## von Willebrand factor (VWF), Sus scrofa

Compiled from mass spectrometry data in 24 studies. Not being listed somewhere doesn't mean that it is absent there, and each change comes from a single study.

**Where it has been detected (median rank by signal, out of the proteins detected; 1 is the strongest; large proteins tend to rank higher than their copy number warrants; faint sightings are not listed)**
lung; #250 of 4600 (1 study)
blood plasma; #130 of 1000 (1 study)
endometrium; #320 of 5100 (1 study)
lung upper lobe; #320 of 2900 (1 study)
lung lower lobe; #340 of 3200 (1 study)
blood serum; #140 of 320 (1 study)
small intestine submucosa; #390 of 1300 (1 study)
glomerulus; #460 of 1400 (1 study)
vocal fold; #580 of 1600 (1 study)
lung; #1000 of 4200 (2 studies, 610 to 1400)
breast; #810 of 2200 (1 study)
heart; #950 of 2400 (1 study)
pancreas; #2000 of 6500 (2 studies, 1500 to 2500)
duodenum; #1800 of 3500 (1 study)
longissimus dorsi muscle; #2300 of 5100 (1 study)
skeletal muscle; #1800 of 3000 (1 study)
right atrium; #2400 of 5200 (1 study)
right ventricle; #2400 of 5000 (1 study)
proximal colon; #2100 of 3500 (1 study)
heart left ventricle; #2100 of 3500 (1 study)
kidney; #2100 of 3300 (1 study)
pituitary gland; #3000 of 6400 (1 study)
left atrium; #2800 of 5200 (1 study)
left ventricle; #2700 of 5000 (1 study)
liver; #3400 of 5600 (1 study)

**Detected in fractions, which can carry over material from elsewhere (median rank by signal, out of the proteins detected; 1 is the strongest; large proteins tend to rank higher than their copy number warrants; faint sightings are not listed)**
breast, decellularized extracellular matrix; #75 of 1300 (1 study)
blood serum, depleted of abundant proteins; #52 of 390 (1 study)
blood plasma, depleted of abundant proteins; #150 of 1100 (1 study)

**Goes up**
gestational day 108 vs adult — liver microsomes of Göttingen minipigs — 2.1-fold (n=4)

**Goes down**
endpoint after lavage and harmful ventilation vs before injury — lung biopsies of anaesthetised Yorkshire pigs — 2.8-fold (n=2)